SMAP1 – Small ArfGAP 1, Bos taurus [F1MU99]

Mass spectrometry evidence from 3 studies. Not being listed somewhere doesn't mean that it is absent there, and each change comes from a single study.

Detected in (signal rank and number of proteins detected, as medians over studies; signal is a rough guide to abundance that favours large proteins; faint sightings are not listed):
* vitreous humor [no. 500 of 1200 (1 study)]
* rumen epithelium [no. 2000 of 3000 (1 study)]
* myoblasts [no. 2900 of 4800 (1 study)]